PP_1895 (ABC transporter, ATP-binding protein), Pseudomonas putida

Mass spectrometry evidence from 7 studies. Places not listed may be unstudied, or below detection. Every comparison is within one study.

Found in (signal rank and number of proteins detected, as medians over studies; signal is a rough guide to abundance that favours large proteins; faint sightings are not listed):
* cultured cells; rank 820 of 1800 (7 studies, 72 to 1200)

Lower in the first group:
* Pseudomonas putida KT2440 wild-type strain cultures; acetate vs glucose as carbon source: 1.7-fold (n=3)
* genome-reduced Pseudomonas putida KT2440 SEM1.4 cells grown on acetate minimal medium; acetate-evolved clone vs parental strain, both grown in 100 mM acetate: 1.8-fold (n=4)
* genome-reduced Pseudomonas putida KT2440 SEM1.4 cells grown on acetate minimal medium; gacA E197K and fabB L77P double mutant vs parental strain, both grown in 100 mM acetate: 2.3-fold (n=4)